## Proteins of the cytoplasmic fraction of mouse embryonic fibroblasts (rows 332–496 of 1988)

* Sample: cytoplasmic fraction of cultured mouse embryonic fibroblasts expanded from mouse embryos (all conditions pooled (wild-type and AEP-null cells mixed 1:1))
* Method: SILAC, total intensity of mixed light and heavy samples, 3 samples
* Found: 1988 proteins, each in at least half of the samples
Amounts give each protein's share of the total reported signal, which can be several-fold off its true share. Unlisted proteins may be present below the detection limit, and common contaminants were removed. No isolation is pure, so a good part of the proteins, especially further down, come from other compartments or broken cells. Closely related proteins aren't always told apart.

{"rank": 332, "gene": "Pfkl", "accession": "P12382", "abundance (%)": 0.036, "annotated_in": "cytoplasm"}
{"rank": 333, "gene": "Nme1", "accession": "P15532", "abundance (%)": 0.036, "annotated_in": "cytoplasm and nucleus"}
{"rank": 334, "gene": "Rpl4", "accession": "Q9D8E6", "abundance (%)": 0.036, "annotated_in": "cytoplasm"}
{"rank": 335, "gene": "Glod4", "accession": "Q9CPV4", "abundance (%)": 0.035, "annotated_in": "mitochondrion"}
{"rank": 336, "gene": "Rsu1", "accession": "Q01730", "abundance (%)": 0.035, "annotated_in": ""}
{"rank": 337, "gene": "Cbr1", "accession": "P48758", "abundance (%)": 0.035, "annotated_in": "cytoplasm"}
{"rank": 338, "gene": "Psmd13", "accession": "Q9WVJ2", "abundance (%)": 0.034, "annotated_in": ""}
{"rank": 339, "gene": "Rpl3", "accession": "P27659", "abundance (%)": 0.034, "annotated_in": "nucleus and nucleolus"}
{"rank": 340, "gene": "Sec24d", "accession": "Q6NXL1", "abundance (%)": 0.034, "annotated_in": ""}
{"rank": 341, "gene": "Ctps1", "accession": "P70698", "abundance (%)": 0.034, "annotated_in": "cytoplasm and cytosol"}
{"rank": 342, "gene": "Ube2v1", "accession": "Q9CZY3", "abundance (%)": 0.034, "annotated_in": "nucleus"}
{"rank": 343, "gene": "Ftl1", "accession": "P29391", "abundance (%)": 0.033, "annotated_in": "cytoplasm and cytoplasmic vesicle"}
{"rank": 344, "gene": "Rps6", "accession": "P62754", "abundance (%)": 0.033, "annotated_in": "cytoplasm and nucleus"}
{"rank": 345, "gene": "Atxn10", "accession": "P28658", "abundance (%)": 0.033, "annotated_in": "cytoplasm and perinuclear region"}
{"rank": 346, "gene": "Ptges3", "accession": "Q9R0Q7", "abundance (%)": 0.033, "annotated_in": "cytoplasm"}
{"rank": 347, "gene": "Ube2l3", "accession": "P68037", "abundance (%)": 0.033, "annotated_in": "nucleus and cytoplasm"}
{"rank": 348, "gene": "Bpnt1", "accession": "Q9Z0S1", "abundance (%)": 0.033, "annotated_in": ""}
{"rank": 349, "gene": "Plcd1", "accession": "Q8R3B1", "abundance (%)": 0.033, "annotated_in": ""}
{"rank": 350, "gene": "Crk", "accession": "Q64010", "abundance (%)": 0.032, "annotated_in": "cytoplasm and cell membrane"}
{"rank": 351, "gene": "Rpl6", "accession": "P47911", "abundance (%)": 0.032, "annotated_in": "cytoplasm and cytosol"}
{"rank": 352, "gene": "Gss", "accession": "P51855", "abundance (%)": 0.032, "annotated_in": ""}
{"rank": 353, "gene": "Crabp1", "accession": "P62965", "abundance (%)": 0.032, "annotated_in": "cytoplasm"}
{"rank": 354, "gene": "Hint1", "accession": "P70349", "abundance (%)": 0.032, "annotated_in": "cytoplasm and nucleus"}
{"rank": 355, "gene": "Pafah1b2", "accession": "Q61206", "abundance (%)": 0.032, "annotated_in": "cytoplasm"}
{"rank": 356, "gene": "Gspt1/Gspt2", "accession": "Q8R050", "abundance (%)": 0.032, "annotated_in": ""}
{"rank": 357, "gene": "Actr2", "accession": "P61161", "abundance (%)": 0.032, "annotated_in": "cytoplasm and cytoskeleton"}
{"rank": 358, "gene": "Ide", "accession": "Q9JHR7", "abundance (%)": 0.032, "annotated_in": "cytoplasm and cytosol"}
{"rank": 359, "gene": "Psmb3", "accession": "Q9R1P1", "abundance (%)": 0.032, "annotated_in": "cytoplasm and nucleus"}
{"rank": 360, "gene": "Nap1l4", "accession": "Q78ZA7", "abundance (%)": 0.031, "annotated_in": "nucleus and cytoplasm"}
{"rank": 361, "gene": "Pgm3", "accession": "Q9CYR6", "abundance (%)": 0.031, "annotated_in": ""}
{"rank": 362, "gene": "Ptgr1", "accession": "Q91YR9", "abundance (%)": 0.031, "annotated_in": "cytoplasm"}
{"rank": 363, "gene": "Psmb6", "accession": "Q60692", "abundance (%)": 0.031, "annotated_in": "cytoplasm and nucleus"}
{"rank": 364, "gene": "Eif4g1", "accession": "Q6NZJ6", "abundance (%)": 0.031, "annotated_in": "cytoplasm and nucleus"}
{"rank": 365, "gene": "Gstm1", "accession": "P10649", "abundance (%)": 0.031, "annotated_in": "cytoplasm"}
{"rank": 366, "gene": "Adprh", "accession": "P54923", "abundance (%)": 0.031, "annotated_in": ""}
{"rank": 367, "gene": "Ube2n", "accession": "P61089", "abundance (%)": 0.031, "annotated_in": "nucleus and cytoplasm"}
{"rank": 368, "gene": "Psmb4", "accession": "P99026", "abundance (%)": 0.031, "annotated_in": "cytoplasm and nucleus"}
{"rank": 369, "gene": "Cdc37", "accession": "Q61081", "abundance (%)": 0.031, "annotated_in": "cytoplasm"}
{"rank": 370, "gene": "Uso1", "accession": "Q9Z1Z0", "abundance (%)": 0.03, "annotated_in": "cytoplasm and cytosol"}
{"rank": 371, "gene": "Ube2k", "accession": "P61087", "abundance (%)": 0.03, "annotated_in": "cytoplasm"}
{"rank": 372, "gene": "Ctsd", "accession": "P18242", "abundance (%)": 0.03, "annotated_in": "lysosome and melanosome"}
{"rank": 373, "gene": "Kif5b", "accession": "Q61768", "abundance (%)": 0.03, "annotated_in": "cytoplasm and cytoskeleton"}
{"rank": 374, "gene": "Rad23b", "accession": "P54728", "abundance (%)": 0.03, "annotated_in": "nucleus and cytoplasm"}
{"rank": 375, "gene": "Eif3l", "accession": "Q8QZY1", "abundance (%)": 0.03, "annotated_in": "cytoplasm"}
{"rank": 376, "gene": "Ap2a2", "accession": "P17427", "abundance (%)": 0.03, "annotated_in": "cell membrane and membrane"}
{"rank": 377, "gene": "Nsfl1c", "accession": "Q9CZ44", "abundance (%)": 0.03, "annotated_in": "nucleus and Golgi"}
{"rank": 378, "gene": "Sh3bgrl", "accession": "Q9JJU8", "abundance (%)": 0.03, "annotated_in": "cytoplasm and cytosol"}
{"rank": 379, "gene": "Atp6v1a", "accession": "P50516", "abundance (%)": 0.03, "annotated_in": "cytoplasm and cytosol"}
{"rank": 380, "gene": "Ybx1", "accession": "P62960", "abundance (%)": 0.03, "annotated_in": "cytoplasm and nucleus"}
{"rank": 381, "gene": "Mif", "accession": "P34884", "abundance (%)": 0.029, "annotated_in": "secreted and cytoplasm"}
{"rank": 382, "gene": "Bcat1", "accession": "P24288", "abundance (%)": 0.029, "annotated_in": "cytoplasm"}
{"rank": 383, "gene": "Tnpo1", "accession": "Q8BFY9", "abundance (%)": 0.029, "annotated_in": "cytoplasm and nucleus"}
{"rank": 384, "gene": "Glo1", "accession": "Q9CPU0", "abundance (%)": 0.029, "annotated_in": ""}
{"rank": 385, "gene": "Nrdc", "accession": "Q8BHG1", "abundance (%)": 0.029, "annotated_in": "mitochondrion and cell projection"}
{"rank": 386, "gene": "Actc1", "accession": "P68033", "abundance (%)": 0.029, "annotated_in": "cytoplasm and cytoskeleton"}
{"rank": 387, "gene": "Pfkp", "accession": "Q9WUA3", "abundance (%)": 0.029, "annotated_in": "cytoplasm"}
{"rank": 388, "gene": "Cpne3", "accession": "Q8BT60", "abundance (%)": 0.029, "annotated_in": "nucleus and cytoplasm"}
{"rank": 389, "gene": "Arpc1b", "accession": "Q9WV32", "abundance (%)": 0.029, "annotated_in": "cytoplasm and cytoskeleton"}
{"rank": 390, "gene": "Spr", "accession": "Q91XH5", "abundance (%)": 0.028, "annotated_in": ""}
{"rank": 391, "gene": "Nae1", "accession": "Q8VBW6", "abundance (%)": 0.028, "annotated_in": "cell membrane"}
{"rank": 392, "gene": "Cotl1", "accession": "Q9CQI6", "abundance (%)": 0.028, "annotated_in": "cytoplasm and cytoskeleton"}
{"rank": 393, "gene": "S100a4", "accession": "P07091", "abundance (%)": 0.028, "annotated_in": "secreted and nucleus"}
{"rank": 394, "gene": "Uba2", "accession": "Q9Z1F9", "abundance (%)": 0.028, "annotated_in": "cytoplasm and nucleus"}
{"rank": 395, "gene": "Rps15a", "accession": "P62245", "abundance (%)": 0.028, "annotated_in": "cytoplasm and nucleus"}
{"rank": 396, "gene": "Gsta4", "accession": "P24472", "abundance (%)": 0.028, "annotated_in": "cytoplasm"}
{"rank": 397, "gene": "Afg2a/Katnal2", "accession": "Q3UMC0", "abundance (%)": 0.028, "annotated_in": "cytoplasm and mitochondrion"}
{"rank": 398, "gene": "Blmh", "accession": "Q8R016", "abundance (%)": 0.028, "annotated_in": "cytoplasm and cytoplasmic granule"}
{"rank": 399, "gene": "Vat1", "accession": "Q62465", "abundance (%)": 0.028, "annotated_in": "cytoplasm and mitochondrion"}
{"rank": 400, "gene": "Uap1l1", "accession": "Q3TW96", "abundance (%)": 0.027, "annotated_in": ""}
{"rank": 401, "gene": "Eif3d", "accession": "O70194", "abundance (%)": 0.027, "annotated_in": "cytoplasm"}
{"rank": 402, "gene": "Cbr3", "accession": "Q8K354", "abundance (%)": 0.027, "annotated_in": "cytoplasm"}
{"rank": 403, "gene": "Psmd7", "accession": "P26516", "abundance (%)": 0.027, "annotated_in": ""}
{"rank": 404, "gene": "Kpna4", "accession": "O35343", "abundance (%)": 0.027, "annotated_in": "cytoplasm and nucleus"}
{"rank": 405, "gene": "Arpc2", "accession": "Q9CVB6", "abundance (%)": 0.027, "annotated_in": "cytoplasm and cytoskeleton"}
{"rank": 406, "gene": "Rps13", "accession": "P62301", "abundance (%)": 0.027, "annotated_in": "cytoplasm and nucleus"}
{"rank": 407, "gene": "Anxa11", "accession": "P97384", "abundance (%)": 0.027, "annotated_in": "cytoplasm and melanosome"}
{"rank": 408, "gene": "Marcks", "accession": "P26645", "abundance (%)": 0.027, "annotated_in": "cell membrane and cytoplasm"}
{"rank": 409, "gene": "Prrc1", "accession": "Q3UPH1", "abundance (%)": 0.026, "annotated_in": "Golgi and cytoplasm"}
{"rank": 410, "gene": "Fh", "accession": "P97807", "abundance (%)": 0.026, "annotated_in": "mitochondrion and cytoplasm"}
{"rank": 411, "gene": "Rpl7a", "accession": "P12970", "abundance (%)": 0.026, "annotated_in": "cytoplasm"}
{"rank": 412, "gene": "Rps25", "accession": "P62852", "abundance (%)": 0.026, "annotated_in": "cytoplasm"}
{"rank": 413, "gene": "Rpl12", "accession": "P35979", "abundance (%)": 0.026, "annotated_in": "cytoplasm"}
{"rank": 414, "gene": "Ipo4", "accession": "Q8VI75", "abundance (%)": 0.026, "annotated_in": "cytoplasm and nucleus"}
{"rank": 415, "gene": "Map2k1", "accession": "P31938", "abundance (%)": 0.026, "annotated_in": "cytoplasm and cytoskeleton"}
{"rank": 416, "gene": "Blvrb", "accession": "Q923D2", "abundance (%)": 0.026, "annotated_in": "cytoplasm"}
{"rank": 417, "gene": "Psmb2", "accession": "Q9R1P3", "abundance (%)": 0.026, "annotated_in": "cytoplasm and nucleus"}
{"rank": 418, "gene": "Dnm1l", "accession": "Q8K1M6", "abundance (%)": 0.026, "annotated_in": "cytoplasm and cytosol"}
{"rank": 419, "gene": "Strap", "accession": "Q9Z1Z2", "abundance (%)": 0.026, "annotated_in": "cytoplasm and nucleus"}
{"rank": 420, "gene": "Pcna", "accession": "P17918", "abundance (%)": 0.025, "annotated_in": "nucleus"}
{"rank": 421, "gene": "Tfg", "accession": "Q9Z1A1", "abundance (%)": 0.025, "annotated_in": ""}
{"rank": 422, "gene": "Eif3i", "accession": "Q9QZD9", "abundance (%)": 0.025, "annotated_in": "cytoplasm"}
{"rank": 423, "gene": "Set", "accession": "Q9EQU5", "abundance (%)": 0.025, "annotated_in": "cytoplasm and cytosol"}
{"rank": 424, "gene": "Trim47", "accession": "Q8C0E3", "abundance (%)": 0.025, "annotated_in": "cytoplasm and nucleus"}
{"rank": 425, "gene": "Rps12", "accession": "P63323", "abundance (%)": 0.025, "annotated_in": "nucleus and nucleolus"}
{"rank": 426, "gene": "Lxn", "accession": "P70202", "abundance (%)": 0.025, "annotated_in": "cytoplasm"}
{"rank": 427, "gene": "Psmd14", "accession": "O35593", "abundance (%)": 0.025, "annotated_in": ""}
{"rank": 428, "gene": "Snx2", "accession": "Q9CWK8", "abundance (%)": 0.025, "annotated_in": "early endosome membrane and cell projection"}
{"rank": 429, "gene": "Arcn1", "accession": "Q5XJY5", "abundance (%)": 0.024, "annotated_in": "cytoplasm and Golgi"}
{"rank": 430, "gene": "Eif6", "accession": "O55135", "abundance (%)": 0.024, "annotated_in": "cytoplasm and nucleus"}
{"rank": 431, "gene": "Qars1", "accession": "Q8BML9", "abundance (%)": 0.024, "annotated_in": "cytoplasm and cytosol"}
{"rank": 432, "gene": "Psph", "accession": "Q99LS3", "abundance (%)": 0.024, "annotated_in": "cytoplasm and cytosol"}
{"rank": 433, "gene": "Ahsa1", "accession": "Q8BK64", "abundance (%)": 0.024, "annotated_in": "cytoplasm and cytosol"}
{"rank": 434, "gene": "Ldhb", "accession": "P16125", "abundance (%)": 0.024, "annotated_in": "cytoplasm and mitochondrion"}
{"rank": 435, "gene": "Eno3", "accession": "P21550", "abundance (%)": 0.024, "annotated_in": "cytoplasm"}
{"rank": 436, "gene": "Eif4e", "accession": "P63073", "abundance (%)": 0.024, "annotated_in": "cytoplasm and p-body"}
{"rank": 437, "gene": "Ubqln2", "accession": "Q9QZM0", "abundance (%)": 0.024, "annotated_in": "cytoplasm and nucleus"}
{"rank": 438, "gene": "Uba3", "accession": "Q8C878", "abundance (%)": 0.024, "annotated_in": ""}
{"rank": 439, "gene": "Eif3e", "accession": "P60229", "abundance (%)": 0.024, "annotated_in": "cytoplasm and nucleus"}
{"rank": 440, "gene": "Rpl23", "accession": "P62830", "abundance (%)": 0.024, "annotated_in": "cytoplasm"}
{"rank": 441, "gene": "Fkbp1a", "accession": "P26883", "abundance (%)": 0.024, "annotated_in": "cytoplasm and cytosol"}
{"rank": 442, "gene": "Rdx", "accession": "P26043", "abundance (%)": 0.024, "annotated_in": "cell membrane and cytoplasm"}
{"rank": 443, "gene": "Eif2s2", "accession": "Q99L45", "abundance (%)": 0.023, "annotated_in": "cytoplasm and cytosol"}
{"rank": 444, "gene": "Hmgcs1", "accession": "Q8JZK9", "abundance (%)": 0.023, "annotated_in": "cytoplasm"}
{"rank": 445, "gene": "Ddx3x/D1Pas1", "accession": "Q62167", "abundance (%)": 0.023, "annotated_in": "cell membrane and nucleus"}
{"rank": 446, "gene": "Atp6v1b2", "accession": "P62814", "abundance (%)": 0.023, "annotated_in": "apical cell membrane and melanosome"}
{"rank": 447, "gene": "Wars1", "accession": "P32921", "abundance (%)": 0.023, "annotated_in": "cytoplasm"}
{"rank": 448, "gene": "Pcbp2", "accession": "Q61990", "abundance (%)": 0.023, "annotated_in": "nucleus and cytoplasm"}
{"rank": 449, "gene": "Rps20", "accession": "P60867", "abundance (%)": 0.023, "annotated_in": "cytoplasm"}
{"rank": 450, "gene": "Rps10", "accession": "P63325", "abundance (%)": 0.023, "annotated_in": "cytoplasm and nucleus"}
{"rank": 451, "gene": "Psmb7", "accession": "P70195", "abundance (%)": 0.023, "annotated_in": "cytoplasm and nucleus"}
{"rank": 452, "gene": "Adsl", "accession": "P54822", "abundance (%)": 0.023, "annotated_in": ""}
{"rank": 453, "gene": "Ube2d3", "accession": "P61079", "abundance (%)": 0.023, "annotated_in": "cell membrane and endosome membrane"}
{"rank": 454, "gene": "Blvra", "accession": "Q9CY64", "abundance (%)": 0.023, "annotated_in": "cytoplasm and cytosol"}
{"rank": 455, "gene": "Cops4", "accession": "O88544", "abundance (%)": 0.023, "annotated_in": "cytoplasm and nucleus"}
{"rank": 456, "gene": "Rock2", "accession": "P70336", "abundance (%)": 0.023, "annotated_in": "cytoplasm and cell membrane"}
{"rank": 457, "gene": "Usp47", "accession": "Q8BY87", "abundance (%)": 0.022, "annotated_in": "cytoplasm"}
{"rank": 458, "gene": "Hmgb1", "accession": "P63158", "abundance (%)": 0.022, "annotated_in": "nucleus and cytoplasm"}
{"rank": 459, "gene": "Plin3", "accession": "Q9DBG5", "abundance (%)": 0.022, "annotated_in": "lipid droplet and endosome membrane"}
{"rank": 460, "gene": "Ppme1", "accession": "Q8BVQ5", "abundance (%)": 0.022, "annotated_in": ""}
{"rank": 461, "gene": "Xpo1", "accession": "Q6P5F9", "abundance (%)": 0.022, "annotated_in": "cytoplasm and nucleus"}
{"rank": 462, "gene": "Chordc1", "accession": "Q9D1P4", "abundance (%)": 0.022, "annotated_in": ""}
{"rank": 463, "gene": "Rtn4", "accession": "Q99P72", "abundance (%)": 0.021, "annotated_in": "endoplasmic reticulum and cell membrane"}
{"rank": 464, "gene": "Gmppb", "accession": "Q8BTZ7", "abundance (%)": 0.021, "annotated_in": "cytoplasm"}
{"rank": 465, "gene": "Picalm", "accession": "Q7M6Y3", "abundance (%)": 0.021, "annotated_in": "cell membrane and membrane"}
{"rank": 466, "gene": "Psmd4", "accession": "O35226", "abundance (%)": 0.021, "annotated_in": ""}
{"rank": 467, "gene": "Tsn", "accession": "Q62348", "abundance (%)": 0.021, "annotated_in": "cytoplasm and nucleus"}
{"rank": 468, "gene": "Usp9x", "accession": "P70398", "abundance (%)": 0.021, "annotated_in": "cytoplasm and cytosol"}
{"rank": 469, "gene": "Ubr4", "accession": "A2AN08", "abundance (%)": 0.021, "annotated_in": "cytoplasm and cytoskeleton"}
{"rank": 470, "gene": "Ostf1", "accession": "Q62422", "abundance (%)": 0.02, "annotated_in": "cytoplasm"}
{"rank": 471, "gene": "Naa15", "accession": "Q80UM3", "abundance (%)": 0.02, "annotated_in": "cytoplasm and nucleus"}
{"rank": 472, "gene": "Cryab", "accession": "P23927", "abundance (%)": 0.02, "annotated_in": "cytoplasm and cytosol"}
{"rank": 473, "gene": "Ada", "accession": "P03958", "abundance (%)": 0.02, "annotated_in": "cell membrane and cell junction"}
{"rank": 474, "gene": "Serbp1", "accession": "Q9CY58", "abundance (%)": 0.02, "annotated_in": "cytoplasm and nucleus"}
{"rank": 475, "gene": "Rps23", "accession": "P62267", "abundance (%)": 0.02, "annotated_in": "cytoplasm and cytosol"}
{"rank": 476, "gene": "Psmd8", "accession": "Q9CX56", "abundance (%)": 0.02, "annotated_in": ""}
{"rank": 477, "gene": "Rpl7", "accession": "P14148", "abundance (%)": 0.02, "annotated_in": "cytoplasm"}
{"rank": 478, "gene": "Hectd1", "accession": "Q69ZR2", "abundance (%)": 0.02, "annotated_in": ""}
{"rank": 479, "gene": "Arpc4", "accession": "P59999", "abundance (%)": 0.02, "annotated_in": "cytoplasm and cytoskeleton"}
{"rank": 480, "gene": "Pcbp1", "accession": "P60335", "abundance (%)": 0.02, "annotated_in": "nucleus and cytoplasm"}
{"rank": 481, "gene": "Pgm2", "accession": "Q7TSV4", "abundance (%)": 0.02, "annotated_in": "cytoplasm and cytosol"}
{"rank": 482, "gene": "Etf1", "accession": "Q8BWY3", "abundance (%)": 0.02, "annotated_in": "cytoplasm"}
{"rank": 483, "gene": "Rpl13", "accession": "P47963", "abundance (%)": 0.02, "annotated_in": "cytoplasm"}
{"rank": 484, "gene": "Gfus", "accession": "P23591", "abundance (%)": 0.02, "annotated_in": ""}
{"rank": 485, "gene": "Cmpk1", "accession": "Q9DBP5", "abundance (%)": 0.019, "annotated_in": "nucleus and cytoplasm"}
{"rank": 486, "gene": "Rpl30", "accession": "P62889", "abundance (%)": 0.019, "annotated_in": "cytoplasm"}
{"rank": 487, "gene": "Mapk3", "accession": "Q63844", "abundance (%)": 0.019, "annotated_in": "cytoplasm and nucleus"}
{"rank": 488, "gene": "Rangap1", "accession": "P46061", "abundance (%)": 0.019, "annotated_in": "cytoplasm and nucleus"}
{"rank": 489, "gene": "Txndc5", "accession": "Q91W90", "abundance (%)": 0.019, "annotated_in": "endoplasmic reticulum"}
{"rank": 490, "gene": "Cstb", "accession": "Q62426", "abundance (%)": 0.019, "annotated_in": "cytoplasm"}
{"rank": 491, "gene": "Ppp1r7", "accession": "Q3UM45", "abundance (%)": 0.019, "annotated_in": "nucleus"}
{"rank": 492, "gene": "Pdia4", "accession": "P08003", "abundance (%)": 0.019, "annotated_in": "endoplasmic reticulum and melanosome"}
{"rank": 493, "gene": "Syncrip", "accession": "Q7TMK9", "abundance (%)": 0.019, "annotated_in": "nucleus and nucleoplasm"}
{"rank": 494, "gene": "Gstm5", "accession": "P48774", "abundance (%)": 0.018, "annotated_in": "cytoplasm"}
{"rank": 495, "gene": "Rpl9", "accession": "P51410", "abundance (%)": 0.018, "annotated_in": "cytoplasm"}
{"rank": 496, "gene": "Myo1c", "accession": "Q9WTI7", "abundance (%)": 0.018, "annotated_in": "cytoplasm and nucleus"}